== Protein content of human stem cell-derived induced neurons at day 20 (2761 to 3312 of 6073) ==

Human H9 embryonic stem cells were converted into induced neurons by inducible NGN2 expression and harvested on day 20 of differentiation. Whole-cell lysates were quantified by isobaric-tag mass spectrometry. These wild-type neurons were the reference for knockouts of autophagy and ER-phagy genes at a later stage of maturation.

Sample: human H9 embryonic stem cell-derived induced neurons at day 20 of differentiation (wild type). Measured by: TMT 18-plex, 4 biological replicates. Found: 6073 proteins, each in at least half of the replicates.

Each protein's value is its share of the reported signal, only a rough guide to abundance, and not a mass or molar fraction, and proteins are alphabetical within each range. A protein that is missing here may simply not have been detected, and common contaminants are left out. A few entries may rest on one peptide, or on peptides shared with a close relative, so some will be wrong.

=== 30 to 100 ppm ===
gene,protein_name
AAMP,Angio-associated migratory cell protein
AARS2,"Alanine--tRNA ligase, mitochondrial"
ABCF3,ATP-binding cassette sub-family F member 3
ABI2,Abl interactor 2
ABRAXAS2,BRISC complex subunit Abraxas 2
ACADM,"Medium-chain specific acyl-CoA dehydrogenase, mitochondrial"
ACBD3,Golgi resident protein GCP60
ACTL6B,Actin-like protein 6B
ADGRL1,Adhesion G protein-coupled receptor L1
ADPGK,ADP-dependent glucokinase
AGRN,Agrin
AHCYL2,Adenosylhomocysteinase 3
ALG9,"Alpha-1,2-mannosyltransferase ALG9"
ALS2,Alsin
AMOT,Angiomotin
ANK1,Ankyrin-1
ANKMY2,Ankyrin repeat and MYND domain-containing protein 2
ANKRD13A,Ankyrin repeat domain-containing protein 13A
ANKRD44,Serine/threonine-protein phosphatase 6 regulatory ankyrin repeat subunit B
ANXA2,Annexin A2
AP1G1,AP-1 complex subunit gamma-1
AP1S2,AP-1 complex subunit sigma-2
APAF1,Apoptotic protease-activating factor 1
APIP,Methylthioribulose-1-phosphate dehydratase
AQR,RNA helicase aquarius
ARB2A,Cotranscriptional regulator ARB2A
ARF6,ADP-ribosylation factor 6
ARHGAP17,Rho GTPase-activating protein 17
ARHGAP32,Rho GTPase-activating protein 32
ARHGAP42,Rho GTPase-activating protein 42
ARHGEF18,Rho guanine nucleotide exchange factor 18
ARID3B,AT-rich interactive domain-containing protein 3B
ARID4B,AT-rich interactive domain-containing protein 4B
ARL3,ADP-ribosylation factor-like protein 3
ARL8A,ADP-ribosylation factor-like protein 8A
ARMC1,Armadillo repeat-containing protein 1
ARMC6,Armadillo repeat-containing protein 6
ARMCX2,Armadillo repeat-containing X-linked protein 2
ARMT1,Damage-control phosphatase ARMT1
ARPP19,cAMP-regulated phosphoprotein 19
ARSB,Arylsulfatase B
ARSF,Arylsulfatase F
ASAP2,"Arf-GAP with SH3 domain, ANK repeat and PH domain-containing protein 2"
ATAD3B,ATPase family AAA domain-containing protein 3B
ATG16L1,Autophagy-related protein 16-1
ATG4B,Cysteine protease ATG4B
ATP11B,Phospholipid-transporting ATPase IF
ATP2B4,Plasma membrane calcium-transporting ATPase 4
ATP6AP2,Renin receptor
ATP7A,Copper-transporting ATPase 1
ATP9B,Probable phospholipid-transporting ATPase IIB
BAG3,BAG family molecular chaperone regulator 3
BAG5,BAG family molecular chaperone regulator 5
BANF1,Barrier-to-autointegration factor
BAZ2B,Bromodomain adjacent to zinc finger domain protein 2B
BBS7,BBSome complex member BBS7
BCAR1,Breast cancer anti-estrogen resistance protein 1
BCAS2,Pre-mRNA-splicing factor SPF27
BCAS3,BCAS3 microtubule associated cell migration factor
BCAT2,"Branched-chain-amino-acid aminotransferase, mitochondrial"
BCCIP,BRCA2 and CDKN1A-interacting protein
BECN1,Beclin-1
BIRC2,Baculoviral IAP repeat-containing protein 2
BIRC6,Dual E2 ubiquitin-conjugating enzyme/E3 ubiquitin-protein ligase BIRC6
BLTP3B,Bridge-like lipid transfer protein family member 3B
BMS1,Ribosome biogenesis protein BMS1 homolog
BPGM,Bisphosphoglycerate mutase
BPTF,Nucleosome-remodeling factor subunit BPTF
BTAF1,TATA-binding protein-associated factor 172
C2CD5,C2 domain-containing protein 5
CA4,Carbonic anhydrase 4
CALCOCO1,Calcium-binding and coiled-coil domain-containing protein 1
CAMK4,Calcium/calmodulin-dependent protein kinase type IV
CAMKK2,Calcium/calmodulin-dependent protein kinase kinase 2
CAPN5,Calpain-5
CBL,E3 ubiquitin-protein ligase CBL
CBR1,Carbonyl reductase [NADPH] 1
CBS,Cystathionine beta-synthase
CCDC25,Coiled-coil domain-containing protein 25
CCDC92,Coiled-coil domain-containing protein 92
CCDC93,Coiled-coil domain-containing protein 93
CD59,CD59 glycoprotein
CDC23,Cell division cycle protein 23 homolog
CDC27,Cell division cycle protein 27 homolog
CDH4,Cadherin-4
CDK16,Cyclin-dependent kinase 16
CDK9,Cyclin-dependent kinase 9
CDKN2AIP,CDKN2A-interacting protein
CEBPZ,CCAAT/enhancer-binding protein zeta
CELSR3,Cadherin EGF LAG seven-pass G-type receptor 3
CEMIP2,Cell surface hyaluronidase CEMIP2
CENPV,Centromere protein V
CEP41,Centrosomal protein of 41 kDa
CEP97,Centrosomal protein of 97 kDa
CETN2,Centrin-2
CFAP20,Cilia- and flagella-associated protein 20
CHKA,Choline kinase alpha
CIAO1,Probable cytosolic iron-sulfur protein assembly protein CIAO1
CIZ1,Cip1-interacting zinc finger protein
CKMT1A,"Creatine kinase U-type, mitochondrial"
CLINT1,Clathrin interactor 1
CLPTM1,Putative lipid scramblase CLPTM1
CLSTN1,Calsyntenin-1
CLTB,Clathrin light chain B
CNOT7,CCR4-NOT transcription complex subunit 7
CNRIP1,CB1 cannabinoid receptor-interacting protein 1
COA7,Cytochrome c oxidase assembly factor 7
COG4,Conserved oligomeric Golgi complex subunit 4
COG7,Conserved oligomeric Golgi complex subunit 7
COLGALT2,Procollagen galactosyltransferase 2
COPS7A,COP9 signalosome complex subunit 7a
CORO2B,Coronin-2B
COX7A2,"Cytochrome c oxidase subunit 7A2, mitochondrial"
CPOX,"Oxygen-dependent coproporphyrinogen-III oxidase, mitochondrial"
CRABP1,Cellular retinoic acid-binding protein 1
CREB1,Cyclic AMP-responsive element-binding protein 1
CRIP2,Cysteine-rich protein 2
CRNKL1,Crooked neck-like protein 1
CRTAP,Cartilage-associated protein
CSTF2,E7EWR4_HUMAN Cleavage stimulation factor subunit 2
CTIF,CBP80/20-dependent translation initiation factor
CTSA,Lysosomal protective protein
CTTNBP2,Cortactin-binding protein 2
CUL4A,Cullin-4A
CUTA,Protein CutA
CYFIP2,Cytoplasmic FMR1-interacting protein 2
CYP20A1,Cytochrome P450 20A1
DARS2,"Aspartate--tRNA ligase, mitochondrial"
DCAF13,DDB1- and CUL4-associated factor 13
DCAF7,DDB1- and CUL4-associated factor 7
DCAKD,Dephospho-CoA kinase domain-containing protein
DCP1A,mRNA-decapping enzyme 1A
DCTPP1,dCTP pyrophosphatase 1
DCUN1D1,DCN1-like protein 1
DDHD1,Phospholipase DDHD1
DHCR7,7-dehydrocholesterol reductase
DNAJB2,DnaJ homolog subfamily B member 2
DNAJB9,DnaJ homolog subfamily B member 9
DNAJC10,DnaJ homolog subfamily C member 10
DOCK10,Dedicator of cytokinesis protein 10
DUS2,tRNA-dihydrouridine(20) synthase [NAD(P)+]-like
DUT,"Deoxyuridine 5'-triphosphate nucleotidohydrolase, mitochondrial"
DVL3,Segment polarity protein dishevelled homolog DVL-3
DYRK1B,Dual specificity tyrosine-phosphorylation-regulated kinase 1B
EHMT1,Histone-lysine N-methyltransferase EHMT1
EIF1AD,Probable RNA-binding protein EIF1AD
EIF2AK3,Eukaryotic translation initiation factor 2-alpha kinase 3
EIF2AK4,eIF-2-alpha kinase GCN2
EIF2B2,Translation initiation factor eIF2B subunit beta
EIF4ENIF1,Eukaryotic translation initiation factor 4E transporter
ELAPOR2,Endosome/lysosome-associated apoptosis and autophagy regulator family member 2
EMC2,ER membrane protein complex subunit 2
EMC8,ER membrane protein complex subunit 8
ENPP1,Ectonucleotide pyrophosphatase/phosphodiesterase family member 1
ENPP4,Bis(5'-adenosyl)-triphosphatase ENPP4
EP300,Histone acetyltransferase p300
EPB41L2,Band 4.1-like protein 2
EPHA3,Ephrin type-A receptor 3
EPHB3,Ephrin type-B receptor 3
EPPK1,Epiplakin
ERCC4,DNA repair endonuclease XPF
EVI5L,EVI5-like protein
EXT2,Exostosin-2
FAF2,FAS-associated factor 2
FAM120B,Constitutive coactivator of peroxisome proliferator-activated receptor gamma
FAM171A1,Protein FAM171A1
FAM171A2,Protein FAM171A2
FAM76B,Protein FAM76B
FAM98A,Protein FAM98A
FAU,Ubiquitin-like FUBI-ribosomal protein eS30 fusion protein
FIBP,Acidic fibroblast growth factor intracellular-binding protein
FKBP10,Peptidyl-prolyl cis-trans isomerase FKBP10
FKBP15,FK506-binding protein 15
FKBP1A,Peptidyl-prolyl cis-trans isomerase FKBP1A
FLAD1,FAD synthase
FLJ22184,F5H1R7_HUMAN Protein FLJ22184
FLNA,Filamin-A
FN3KRP,Ketosamine-3-kinase
FNDC3A,Fibronectin type-III domain-containing protein 3A
FNTB,Protein farnesyltransferase subunit beta
FOXK1,Forkhead box protein K1
FRAS1,Extracellular matrix organizing protein FRAS1
FRMD4A,FERM domain-containing protein 4A
FRYL,Protein furry homolog-like
FUT8,"Alpha-(1,6)-fucosyltransferase"
FXN,"Frataxin, mitochondrial"
FXYD7,K7ENE8_HUMAN FXYD domain-containing ion transport regulator 7
FYN,Tyrosine-protein kinase Fyn
FYTTD1,UAP56-interacting factor
GAK,Cyclin-G-associated kinase
GALNT1,Polypeptide N-acetylgalactosaminyltransferase 1
GATAD2B,Transcriptional repressor p66-beta
GCA,Grancalcin
GCC1,GRIP and coiled-coil domain-containing protein 1
GCSH,"Glycine cleavage system H protein, mitochondrial"
GGCT,Gamma-glutamylcyclotransferase
GGT7,Glutathione hydrolase 7
GLMN,Glomulin
GLO1,Lactoylglutathione lyase
GMPR2,GMP reductase 2
GNAI3,Guanine nucleotide-binding protein G(i) subunit alpha-3
GNE,Bifunctional UDP-N-acetylglucosamine 2-epimerase/N-acetylmannosamine kinase
GNL3,Guanine nucleotide-binding protein-like 3
GOLGA1,Golgin subfamily A member 1
GOLM2,Protein GOLM2
GOLPH3,Golgi phosphoprotein 3
GPATCH8,G patch domain-containing protein 8
GPC6,Glypican-6
GPCPD1,Glycerophosphocholine phosphodiesterase GPCPD1
GPR50,Melatonin-related receptor
GPX8,Probable glutathione peroxidase 8
GTPBP6,Putative GTP-binding protein 6
H1-10,Histone H1.10
H1-3,Histone H1.3
HBS1L,HBS1-like protein
HECTD1,E3 ubiquitin-protein ligase HECTD1
HECW2,E3 ubiquitin-protein ligase HECW2
HERC2,E3 ubiquitin-protein ligase HERC2
HID1,Protein HID1
HOMER1,Homer protein homolog 1
HPF1,Histone PARylation factor 1
HSD17B7,3-keto-steroid reductase/17-beta-hydroxysteroid dehydrogenase 7
HSPA2,Heat shock-related 70 kDa protein 2
IFIT5,Interferon-induced protein with tetratricopeptide repeats 5
IGF1R,Insulin-like growth factor 1 receptor
IKBIP,Inhibitor of nuclear factor kappa-B kinase-interacting protein
INPP5K,Inositol polyphosphate 5-phosphatase K
INSR,Insulin receptor
INTS13,Integrator complex subunit 13
INTS3,Integrator complex subunit 3
IPO11,Importin-11
IPO8,Importin-8
IQGAP1,Ras GTPase-activating-like protein IQGAP1
ITFG1,T-cell immunomodulatory protein
IVD,"Isovaleryl-CoA dehydrogenase, mitochondrial"
JAKMIP2,Janus kinase and microtubule-interacting protein 2
KAT2A,Histone acetyltransferase KAT2A
KAT6A,Histone acetyltransferase KAT6A
KAT7,Histone acetyltransferase KAT7
KAT8,Histone acetyltransferase KAT8
KCMF1,E3 ubiquitin-protein ligase KCMF1
KCND2,A-type voltage-gated potassium channel KCND2
KDM4B,Lysine-specific demethylase 4B
KDM5B,Lysine-specific demethylase 5B
KIAA1191,Putative monooxygenase p33MONOX
KIF7,Kinesin-like protein KIF7
KIRREL3,Kin of IRRE-like protein 3
KLC4,Kinesin light chain 4
LAMP1,Lysosome-associated membrane glycoprotein 1
LARP4B,La-related protein 4B
LCOR,Ligand-dependent corepressor
LENG8,Leukocyte receptor cluster member 8
LEO1,RNA polymerase-associated protein LEO1
LLGL1,Lethal(2) giant larvae protein homolog 1
LMF2,Lipase maturation factor 2
LONP2,"Lon protease homolog 2, peroxisomal"
LPIN1,Phosphatidate phosphatase LPIN1
LRFN1,Leucine-rich repeat and fibronectin type III domain-containing protein 1
LRRC20,Leucine-rich repeat-containing protein 20
LSG1,Large subunit GTPase 1 homolog
LSM12,Protein LSM12
LYAR,Cell growth-regulating nucleolar protein
MAIP1,"m-AAA protease-interacting protein 1, mitochondrial"
MAN1A2,"Mannosyl-oligosaccharide 1,2-alpha-mannosidase IB"
MAN1B1,"Endoplasmic reticulum mannosyl-oligosaccharide 1,2-alpha-mannosidase"
MAP2K7,Dual specificity mitogen-activated protein kinase kinase 7
MAPK9,Mitogen-activated protein kinase 9
MATCAP1,Microtubule-associated tyrosine carboxypeptidase 1
MB21D2,Nucleotidyltransferase MB21D2
MCM3AP,Germinal-center associated nuclear protein
MCM5,DNA replication licensing factor MCM5
MDP1,Magnesium-dependent phosphatase 1
MED17,Mediator of RNA polymerase II transcription subunit 17
METAP1,Methionine aminopeptidase 1
METTL13,eEF1A lysine and N-terminal methyltransferase
MEX3D,RNA-binding protein MEX3D
MFAP1,Microfibrillar-associated protein 1
MFN2,Mitofusin-2
MICU1,"Calcium uptake protein 1, mitochondrial"
MIER1,Mesoderm induction early response protein 1
MINK1,Misshapen-like kinase 1
MOB4,MOB-like protein phocein
MRPL15,Large ribosomal subunit protein uL15m
MRPL3,Large ribosomal subunit protein uL3m
MRPL38,Large ribosomal subunit protein mL38
MRPL41,Large ribosomal subunit protein mL41
MRPL50,Large ribosomal subunit protein mL50
MRPS18B,Small ribosomal subunit protein mS40
MRPS2,Small ribosomal subunit protein uS2m
MRPS22,Small ribosomal subunit protein mS22
MRPS28,Small ribosomal subunit protein bS1m
MRPS30,Large ribosomal subunit protein mL65
MRTFA,Myocardin-related transcription factor A
MTMR6,"Phosphatidylinositol-3,5-bisphosphate 3-phosphatase MTMR6"
MVK,Mevalonate kinase
MYCBP,c-Myc-binding protein
MYDGF,Myeloid-derived growth factor
MYO1C,Unconventional myosin-Ic
NAA10,N-alpha-acetyltransferase 10
NAA50,N-alpha-acetyltransferase 50
NCOA6,Nuclear receptor coactivator 6
NCSTN,Nicastrin
NDRG4,Protein NDRG4
NDUFA13,NADH dehydrogenase [ubiquinone] 1 alpha subcomplex subunit 13
NDUFA8,NADH dehydrogenase [ubiquinone] 1 alpha subcomplex subunit 8
NDUFAF1,"Complex I intermediate-associated protein 30, mitochondrial"
NDUFB7,NADH dehydrogenase [ubiquinone] 1 beta subcomplex subunit 7
NECTIN1,Nectin-1
NELFCD,Negative elongation factor C/D
NFS1,Cysteine desulfurase
NIT1,Deaminated glutathione amidase
NRP2,Neuropilin-2
NRXN1,Neurexin-1
NSMCE1,Non-structural maintenance of chromosomes element 1 homolog
NUBP1,Cytosolic Fe-S cluster assembly factor NUBP1
NUDT16,U8 snoRNA-decapping enzyme
NUFIP2,FMR1-interacting protein NUFIP2
NUP160,Nuclear pore complex protein Nup160
NUP210,Nuclear pore membrane glycoprotein 210
NUP37,Nucleoporin Nup37
NUP85,Nuclear pore complex protein Nup85
OTUD7A,OTU domain-containing protein 7A
OTULIN,Ubiquitin thioesterase otulin
OXSM,"3-oxoacyl-[acyl-carrier-protein] synthase, mitochondrial"
P4HA2,Prolyl 4-hydroxylase subunit alpha-2
PAPOLA,Poly(A) polymerase alpha
PARVA,Alpha-parvin
PATL1,Protein PAT1 homolog 1
PATZ1,"POZ-, AT hook-, and zinc finger-containing protein 1"
PBXIP1,Pre-B-cell leukemia transcription factor-interacting protein 1
PCDH19,Protocadherin-19
PCDHA6,Protocadherin alpha-6
PCTP,Phosphatidylcholine transfer protein
PCYT2,Ethanolamine-phosphate cytidylyltransferase
PDCD10,Programmed cell death protein 10
PDE1A,"Dual specificity calcium/calmodulin-dependent 3',5'-cyclic nucleotide phosphodiesterase 1A"
PDE1C,"Dual specificity calcium/calmodulin-dependent 3',5'-cyclic nucleotide phosphodiesterase 1C"
PDE2A,"cGMP-dependent 3',5'-cyclic phosphodiesterase"
PDZRN3,E3 ubiquitin-protein ligase PDZRN3
PGAP1,GPI inositol-deacylase
PHACTR4,Phosphatase and actin regulator 4
PICALM,Phosphatidylinositol-binding clathrin assembly protein
PIKFYVE,1-phosphatidylinositol 3-phosphate 5-kinase
PIN1,Peptidyl-prolyl cis-trans isomerase NIMA-interacting 1
PIP5K1C,Phosphatidylinositol 4-phosphate 5-kinase type-1 gamma
PLEKHO2,Pleckstrin homology domain-containing family O member 2
PNISR,Arginine/serine-rich protein PNISR
PNKP,Bifunctional polynucleotide phosphatase/kinase
PNPLA6,Patatin-like phospholipase domain-containing protein 6
PNPLA8,Calcium-independent phospholipase A2-gamma
PODXL,Podocalyxin
POLR1A,DNA-directed RNA polymerase I subunit RPA1
POLR1B,DNA-directed RNA polymerase I subunit RPA2
POLR1C,DNA-directed RNA polymerases I and III subunit RPAC1
POLR1G,DNA-directed RNA polymerase I subunit RPA34
POLR2C,DNA-directed RNA polymerase II subunit RPB3
POLR2E,"DNA-directed RNA polymerases I, II, and III subunit RPABC1"
POLR2H,"DNA-directed RNA polymerases I, II, and III subunit RPABC3"
POLR3A,DNA-directed RNA polymerase III subunit RPC1
PPFIA2,Liprin-alpha-2
PPFIA4,B1APN9_HUMAN Liprin-alpha-4
PPHLN1,Periphilin-1
PPP1R17,Protein phosphatase 1 regulatory subunit 17
PPP2R5E,Serine/threonine-protein phosphatase 2A 56 kDa regulatory subunit epsilon isoform
PPP4C,Serine/threonine-protein phosphatase 4 catalytic subunit
PRCP,Lysosomal Pro-X carboxypeptidase
PRKAR2B,cAMP-dependent protein kinase type II-beta regulatory subunit
PRPS2,Ribose-phosphate pyrophosphokinase 2
PSAT1,Phosphoserine aminotransferase
PSMF1,Proteasome inhibitor PI31 subunit
PSPH,Phosphoserine phosphatase
PTGR1,Prostaglandin reductase 1
PTPRF,Receptor-type tyrosine-protein phosphatase F
PUS1,Pseudouridylate synthase 1 homolog
PWP1,Periodic tryptophan protein 1 homolog
PXN,Paxillin
QDPR,Dihydropteridine reductase
QRICH1,Transcriptional regulator QRICH1
RAB3D,Ras-related protein Rab-3D
RABGAP1L,Rab GTPase-activating protein 1-like
RAE1,mRNA export factor RAE1
RAP1A,Ras-related protein Rap-1A
RARS2,"Probable arginine--tRNA ligase, mitochondrial"
RASA3,Ras GTPase-activating protein 3
RB1,Retinoblastoma-associated protein
RBM33,RNA-binding protein 33
RBPJ,Recombining binding protein suppressor of hairless
RCC1,Regulator of chromosome condensation
REM2,GTP-binding protein REM 2
REV3L,DNA polymerase zeta catalytic subunit
RHOA,Transforming protein RhoA
RHOT1,Mitochondrial Rho GTPase 1
RNF170,E3 ubiquitin-protein ligase RNF170
ROGDI,Protein rogdi homolog
RPL13,Large ribosomal subunit protein eL13
RPS6KA5,Ribosomal protein S6 kinase alpha-5
RRAGB,Ras-related GTP-binding protein B
RRP12,RRP12-like protein
RSRC1,Serine/Arginine-related protein 53
RTN4RL2,Reticulon-4 receptor-like 2
RWDD4,RWD domain-containing protein 4
SAMD4B,Protein Smaug homolog 2
SAP30BP,SAP30-binding protein
SC5D,Lathosterol oxidase
SCAF11,Protein SCAF11
SCAMP1,Secretory carrier-associated membrane protein 1
SCLY,Selenocysteine lyase
SCPEP1,Retinoid-inducible serine carboxypeptidase
SDR39U1,Epimerase family protein SDR39U1
SEC13,Protein SEC13 homolog
SEC24A,Protein transport protein Sec24A
SEC62,Translocation protein SEC62
SELENBP1,Methanethiol oxidase
SELENOT,Thioredoxin reductase-like selenoprotein T
SEMA3C,Semaphorin-3C
SEMA4C,Semaphorin-4C
SENP7,Sentrin-specific protease 7
SERPINB1,Leukocyte elastase inhibitor
SERPINB9,Serpin B9
SERPINE2,Glia-derived nexin
SEZ6L2,Seizure 6-like protein 2
SGIP1,SH3-containing GRB2-like protein 3-interacting protein 1
SH3RF1,E3 ubiquitin-protein ligase SH3RF1
SIPA1L3,Signal-induced proliferation-associated 1-like protein 3
SIX4,Homeobox protein SIX4
SLC17A6,Vesicular glutamate transporter 2
SLC39A10,Zinc transporter ZIP10
SLC8A1,Sodium/calcium exchanger 1
SLC9A1,Sodium/hydrogen exchanger 1
SMAD2,Mothers against decapentaplegic homolog 2
SMAP,Small acidic protein
SMC5,Structural maintenance of chromosomes protein 5
SMG8,Nonsense-mediated mRNA decay factor SMG8
SMNDC1,Survival of motor neuron-related-splicing factor 30
SMS,Spermine synthase
SNRNP40,U5 small nuclear ribonucleoprotein 40 kDa protein
SNRPB2,U2 small nuclear ribonucleoprotein B''
SNRPE,Small nuclear ribonucleoprotein E
SNTB2,Beta-2-syntrophin
SNX17,Sorting nexin-17
SNX4,Sorting nexin-4
SNX9,Sorting nexin-9
SORCS2,VPS10 domain-containing receptor SorCS2
SPG21,Maspardin
SPRYD4,SPRY domain-containing protein 4
SQLE,Squalene monooxygenase
SRPK1,SRSF protein kinase 1
SSBP3,Single-stranded DNA-binding protein 3
STAG1,Cohesin subunit SA-1
STT3A,Dolichyl-diphosphooligosaccharide--protein glycosyltransferase subunit STT3A
STX17,Syntaxin-17
SUCLG2,"Succinate--CoA ligase [GDP-forming] subunit beta, mitochondrial"
SUMO1,Small ubiquitin-related modifier 1
SUPV3L1,"ATP-dependent RNA helicase SUPV3L1, mitochondrial"
SVIL,Supervillin
SYMPK,Symplekin
SYNGAP1,Ras/Rap GTPase-activating protein SynGAP
SYT2,Synaptotagmin-2
SZRD1,SUZ RNA-binding domain-containing
TAB1,TGF-beta-activated kinase 1 and MAP3K7-binding protein 1
TAF6,Transcription initiation factor TFIID subunit 6
TARS2,"Threonine--tRNA ligase, mitochondrial"
TARS3,"Threonine--tRNA ligase 2, cytoplasmic"
TBC1D10A,TBC1 domain family member 10A
TBC1D22A,TBC1 domain family member 22A
TBK1,Serine/threonine-protein kinase TBK1
TBL3,Transducin beta-like protein 3
TCEAL5,Transcription elongation factor A protein-like 5
TENM1,Teneurin-1
TENM2,Teneurin-2
TENM3,Teneurin-3
TEX10,Testis-expressed protein 10
TGOLN2,Trans-Golgi network integral membrane protein 2
TIAL1,Nucleolysin TIAR
TICAM2,TIR domain-containing adapter molecule 2
TIGAR,"Fructose-2,6-bisphosphatase TIGAR"
TIMMDC1,"Complex I assembly factor TIMMDC1, mitochondrial"
TLE4,Transducin-like enhancer protein 4
TLN1,Talin-1
TMED2,Transmembrane emp24 domain-containing protein 2
TMEFF2,Tomoregulin-2
TMEM169,Transmembrane protein 169
TMEM43,Transmembrane protein 43
TMF1,TATA element modulatory factor
TMSB10,Thymosin beta-10
TMX1,Thioredoxin-related transmembrane protein 1
TNRC6B,Trinucleotide repeat-containing gene 6B protein
TOM1L2,TOM1-like protein 2
TOMM34,Mitochondrial import receptor subunit TOM34
TP53I11,Tumor protein p53-inducible protein 11
TP53I3,Quinone oxidoreductase PIG3
TRAF6,TNF receptor-associated factor 6
TRAPPC12,Trafficking protein particle complex subunit 12
TRAPPC4,Trafficking protein particle complex subunit 4
TRAPPC5,Trafficking protein particle complex subunit 5
TRIQK,Triple QxxK/R motif-containing protein
TSC2,Tuberin
TSC22D1,TSC22 domain family protein 1
TSFM,"Elongation factor Ts, mitochondrial"
TTI2,TELO2-interacting protein 2
TTYH2,Protein tweety homolog 2
TUBB4A,Tubulin beta-4A chain
TUBGCP2,Gamma-tubulin complex component 2
TUBGCP3,Gamma-tubulin complex component 3
TUT4,Terminal uridylyltransferase 4
TXNDC15,Thioredoxin domain-containing protein 15
TXNL4A,Thioredoxin-like protein 4A
UBA3,NEDD8-activating enzyme E1 catalytic subunit
UBASH3B,Ubiquitin-associated and SH3 domain-containing protein B
UBE2D1,Ubiquitin-conjugating enzyme E2 D1
UBE2J1,Ubiquitin-conjugating enzyme E2 J1
UBE2R2,Ubiquitin-conjugating enzyme E2 R2
UBE4A,Ubiquitin conjugation factor E4 A
UBL5,Ubiquitin-like protein 5
UBQLN4,Ubiquilin-4
UBR1,E3 ubiquitin-protein ligase UBR1
UBR2,E3 ubiquitin-protein ligase UBR2
UBXN4,UBX domain-containing protein 4
UFC1,Ubiquitin-fold modifier-conjugating enzyme 1
UFSP2,Ufm1-specific protease 2
UPF3B,Regulator of nonsense transcripts 3B
URI1,Unconventional prefoldin RPB5 interactor 1
UTP15,U3 small nucleolar RNA-associated protein 15 homolog
VASP,Vasodilator-stimulated phosphoprotein
VMA12,Vacuolar ATPase assembly protein VMA12
VPS25,Vacuolar protein-sorting-associated protein 25
VPS33B,Vacuolar protein sorting-associated protein 33B
VPS35L,VPS35 endosomal protein-sorting factor-like
VTI1B,Vesicle transport through interaction with t-SNAREs homolog 1B
WASH2P,WAS protein family homolog 2
WASHC2C,WASH complex subunit 2C
WDR11,WD repeat-containing protein 11
WDR36,WD repeat-containing protein 36
WDR5,WD repeat-containing protein 5
WDR75,WD repeat-containing protein 75
WDTC1,WD and tetratricopeptide repeats protein 1
WIPI2,WD repeat domain phosphoinositide-interacting protein 2
XPC,DNA repair protein complementing XP-C cells
XPR1,Solute carrier family 53 member 1
XRCC1,DNA repair protein XRCC1
XRCC4,DNA repair protein XRCC4
XRN1,5'-3' exoribonuclease 1
ZBED4,Zinc finger BED domain-containing protein 4
ZC3HC1,Zinc finger C3HC-type protein 1
ZDHHC5,Palmitoyltransferase ZDHHC5
ZEB2,Zinc finger E-box-binding homeobox 2
ZFYVE16,Zinc finger FYVE domain-containing protein 16
ZHX1,Zinc fingers and homeoboxes protein 1
ZNF280C,Zinc finger protein 280C
ZNF512,Zinc finger protein 512
ZNF608,Zinc finger protein 608
ZNF711,Zinc finger protein 711